**BT_0309 – Dihydrolipoyl dehydrogenase (EC 1.8.1.4), Bacteroides thetaiotaomicron [Q8AB03]**

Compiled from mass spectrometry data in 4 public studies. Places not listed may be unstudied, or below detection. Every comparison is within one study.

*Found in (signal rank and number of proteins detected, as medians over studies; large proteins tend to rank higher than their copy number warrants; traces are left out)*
- cultured cells (Bacteroides thetaiotaomicron with Agathobacter rectalis)	no. 710 of 2000 (1 study)
- cultured cells	no. 740 of 1900 (4 studies, 480 to 1100)

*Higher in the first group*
- BT1221 (G6PDH) deletion vs wild type — whole cells of Bacteroides thetaiotaomicron VPI-5482 — 6.3x (n=6)
- rokA (glucokinase) deletion vs wild type — whole cells of Bacteroides thetaiotaomicron VPI-5482 — 4.4x (n=5)
- rokA deletion in ppGpp0 background vs ppGpp0 alone — whole cells of Bacteroides thetaiotaomicron VPI-5482 — 2.7x (n=6)

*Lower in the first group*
- ppGpp0 in rokA deletion vs rokA deletion alone — whole cells of Bacteroides thetaiotaomicron VPI-5482 — 1.7x (n=5)